## Homo sapiens PRXL2B (Prostamide/prostaglandin F synthase) [Q8TBF2] (entries 1 to 152 of 304)

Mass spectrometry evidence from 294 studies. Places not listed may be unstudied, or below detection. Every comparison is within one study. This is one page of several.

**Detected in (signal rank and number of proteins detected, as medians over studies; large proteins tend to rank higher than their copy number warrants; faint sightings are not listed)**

- amygdala: #590 of 1700 (1 study)
- platelets: #950 of 3500 (3 studies, 880 to 1500)
- Merkel cell carcinoma xenograft tumor (Homo sapiens with Mus musculus): #1900 of 11000 (1 study)
- tumor-associated macrophages: #1300 of 4700 (2 studies, 1200 to 1300)
- intestinal epithelial cell monolayers: #1500 of 5500 (1 study)
- telencephalic organoids: #1600 of 5900 (1 study)
- jejunal mucosa: #1800 of 6400 (1 study)
- monocyte-derived macrophages: #1700 of 5700 (5 studies, 1200 to 2600)
- intestinal organoid monolayers (Homo sapiens with microbial community): #1800 of 6300 (1 study)
- adrenal medulla: #1200 of 2400 (1 study)
- pheochromocytoma cells: #1500 of 3600 (1 study)
- colorectal cancer organoids: #2100 of 6400 (1 study)
- blood platelets: #1600 of 3700 (2 studies, 1500 to 1700)
- internal thoracic artery endothelial cells: #1500 of 3000 (1 study)
- jejunal enterocytes: #2200 of 6200 (1 study)
- SK-MEL-239 cells: #1900 of 4700 (1 study)
- WaGa cells (Homo sapiens with Merkel cell polyomavirus): #1800 of 4200 (1 study)
- tear fluid: #1600 of 3100 (3 studies, 1200 to 1800)
- parietal cortex: #1700 of 3700 (1 study)
- olfactory bulb: #1600 of 2700 (1 study)
- iPSC-derived dopaminergic neurons: #2800 of 8800 (1 study)
- BLM cells: #2700 of 7700 (1 study)
- dental pulp stem cells: #2000 of 4400 (1 study)
- Flp-In 293 cells: #2700 of 7700 (1 study)
- temporal lobe: #1900 of 3800 (1 study)
- subcutaneous adipose tissue: #1900 of 3900 (1 study)
- perirhinal cortex: #2200 of 4900 (1 study)
- entorhinal cortex: #2200 of 4800 (1 study)
- occipital cortex: #2000 of 3800 (1 study)
- CA1 region of hippocampus: #2400 of 5300 (1 study)
- frontal cortex: #2100 of 4100 (3 studies, 2000 to 2400)
- white matter: #2000 of 3600 (3 studies, 640 to 2600)
- melanoma: #2800 of 7400 (2 studies, 850 to 4800)
- liver endothelial cells: #3000 of 8400 (1 study)
- double-positive cells: #2500 of 5800 (1 study)
- stem cell-derived islets: #2300 of 4700 (1 study)
- colorectal tumor: #3300 of 10000 (1 study)
- esophagus: #2600 of 6000 (1 study)
- brain: #2400 of 4900 (4 studies, 460 to 3400)
- hippocampal graft (Homo sapiens with Mus musculus): #3000 of 7600 (1 study)
- neurons: #2600 of 5800 (1 study)
- HFFF-TERT fibroblasts (Homo sapiens with human cytomegalovirus): #2900 of 7300 (1 study)
- K029A cells: #2800 of 6600 (1 study)
- germinal vesicle oocytes: #2700 of 6000 (1 study)
- blood: #2000 of 3400 (1 study)
- liver sinusoidal endothelial cells: #2900 of 6800 (1 study)
- transplanted colon organoids: #2400 of 4700 (1 study)
- nasal epithelium ALI culture: #2300 of 4300 (1 study)
- peripheral blood mononuclear cells: #2800 of 6500 (2 studies, 2400 to 3200)
- cerebral cortex: #2600 of 5600 (3 studies, 2400 to 3100)
- 2-cell embryo: #2800 of 6100 (1 study)
- rectal cancer: #2200 of 4000 (1 study)
- brainstem: #2300 of 4000 (1 study)
- hippocampus: #2500 of 4700 (2 studies, 1900 to 3000)
- organotypic epidermis: #2900 of 6700 (1 study)
- colon: #2700 of 5600 (2 studies, 2500 to 2800)
- high-grade glioma: #2400 of 4600 (1 study)
- iPSC-derived neurons: #3000 of 6900 (3 studies, 2600 to 3100)
- HUVEC-CS cells: #2800 of 5900 (1 study)
- nasal epithelium ALI culture (Homo sapiens with Severe acute respiratory syndrome coronavirus 2): #2400 of 4300 (1 study)
- BxPC-3 cells: #2100 of 3400 (2 studies)
- colon goblet cells: #3000 of 6800 (1 study)
- colon mucosa: #2300 of 4000 (2 studies, 1900 to 2800)
- cerebellum: #2200 of 3400 (2 studies, 2000 to 2300)
- pancreatic stroma: #2700 of 5300 (1 study)
- middle temporal gyrus: #2100 of 3200 (1 study)
- sperm: #2700 of 5000 (3 studies, 1000 to 4600)
- SK-MEL-2 cells: #3400 of 8000 (1 study)
- SaOS-2 cells: #3100 of 7000 (1 study)
- endothelial cells: #2500 of 4300 (1 study)
- adrenal gland: #3100 of 6900 (2 studies, 1500 to 4700)
- prefrontal cortex: #3500 of 8500 (1 study)
- H460 cells: #3100 of 6500 (1 study)
- BT-474 cells: #3000 of 6100 (3 studies, 2800 to 4300)
- temporal cortex: #2800 of 5300 (1 study)
- HUVEC: #3600 of 8500 (3 studies, 3500 to 3900)
- teratoma: #2300 of 3400 (1 study)
- enteroids: #3100 of 6300 (1 study)
- PC-3 cells: #3400 of 7500 (5 studies, 2800 to 4800)
- sensorimotor cortex: #2300 of 3200 (1 study)
- SW1463 cells: #3700 of 8600 (1 study)
- NCI-H660 cells: #3900 of 9500 (1 study)
- colon organoids: #2800 of 4800 (2 studies, 1500 to 4000)
- brain organoids (Homo sapiens with Oropouche virus): #2900 of 5200 (1 study)
- mobilized peripheral blood CD34+ cells: #3700 of 8300 (1 study)
- induced neurons: #3600 of 7600 (3 studies, 3100 to 3800)
- VCaP cells: #3400 of 7100 (1 study)
- pancreas: #3300 of 6300 (2 studies, 2400 to 4200)
- mammary xenograft tumor (Homo sapiens with Mus musculus): #3700 of 8100 (1 study)
- cerebral organoids: #3300 of 6500 (6 studies, 2200 to 3800)
- blood outgrowth endothelial cells: #3800 of 8300 (1 study)
- thyroid gland: #2600 of 4000 (1 study)
- iPSC-derived astrocytes: #3000 of 5200 (1 study)
- aortic endothelial cells: #3900 of 8600 (1 study)
- nasal mucosa: #2600 of 4000 (1 study)
- SK-OV-3 cells: #2900 of 4800 (1 study)
- substantia nigra: #2900 of 4800 (3 studies, 1100 to 3100)
- iPSC-derived astrocytes (Homo sapiens with JC polyomavirus): #3700 of 7600 (1 study)
- RCC4 cells: #3400 of 6300 (1 study)
- Hep3B2.1-7 cells: #3400 of 6600 (1 study)
- cardiac endothelial cells: #3900 of 8400 (1 study)
- microglia: #3600 of 7200 (1 study)
- U2OS cells: #4000 of 8700 (3 studies, 2800 to 6000)
- Capan-2 cells: #3000 of 4900 (1 study)
- HAP1 cells: #4000 of 8600 (3 studies, 3300 to 5800)
- cortical organoids: #3200 of 5500 (2 studies)
- T24 cells: #3800 of 7700 (2 studies, 3400 to 4200)
- LNCaP AI cells: #3500 of 6700 (1 study)
- low-grade serous ovarian carcinoma cell lines: #3200 of 5500 (1 study)
- IMR-90 cells: #3800 of 7500 (1 study)
- SW620 cells: #3900 of 7900 (1 study)
- kidney endothelial cells: #4000 of 8500 (1 study)
- lung: #4300 of 9800 (2 studies, 2900 to 5700)
- hESC-derived organoids: #3700 of 7200 (1 study)
- brain endothelial cells: #4000 of 8500 (1 study)
- SW480 cells: #4000 of 8500 (3 studies, 3300 to 5400)
- fibroblasts: #3600 of 6800 (1 study)
- dentate gyrus: #3100 of 4900 (1 study)
- HMC3 cells: #4000 of 8200 (1 study)
- DLD-1 cells: #4300 of 9300 (2 studies, 3700 to 4900)
- patient-derived tumoroids: #3600 of 6600 (1 study)
- lung endothelial cells: #4200 of 8500 (1 study)
- LNCaP cells: #3700 of 6600 (3 studies, 3600 to 3900)
- GP2d cells: #3600 of 6200 (1 study)
- SK-BR-3 cells: #3400 of 5700 (2 studies, 3000 to 3900)
- A431 cells: #4000 of 7900 (1 study)
- skin organoid epidermis: #3900 of 7100 (1 study)
- SK-MEL-147 cells: #4100 of 8000 (1 study)
- iPSC-derived neuronal cells: #4000 of 7600 (1 study)
- dermal microvascular endothelial cells: #3800 of 6700 (2 studies, 3100 to 4500)
- LX-2 cells: #4000 of 7300 (2 studies, 3900 to 4000)
- A549 cells: #4100 of 7700 (2 studies, 3000 to 5200)
- endothelial colony forming cells: #4200 of 8300 (1 study)
- naive T cells: #3400 of 5400 (1 study)
- kidney: #3700 of 6400 (1 study)
- dermal fibroblasts: #4000 of 7100 (2 studies, 3100 to 4800)
- MIA PaCa-2 cells: #3900 of 7000 (3 studies, 3400 to 5500)
- mesangial cells: #3900 of 6800 (1 study)
- iPSC-derived cardiomyocytes: #3800 of 6500 (3 studies, 1900 to 6800)
- kidney cortex: #3700 of 6200 (1 study)
- Jurkat cells: #4000 of 7100 (4 studies, 3700 to 4200)
- jejunal enteroids: #3900 of 6700 (1 study)
- induced pluripotent stem cells: #4200 of 7900 (6 studies, 3000 to 5600)
- memory T cells: #3600 of 5500 (1 study)
- SNU-387 cells: #3800 of 6300 (2 studies, 3300 to 4300)
- liver: #3700 of 5800 (4 studies, 230 to 4900)
- head and neck squamous cell carcinoma tumor: #4600 of 9200 (1 study)
- embryonic stem cells: #4300 of 8100 (4 studies, 3500 to 6000)
- HFF-1 cells: #3900 of 6500 (2 studies, 2200 to 5500)
- A673 cells: #3800 of 6300 (1 study)
- ME-1 cells: #3700 of 5800 (1 study)
- liver metastasis: #4100 of 7000 (1 study)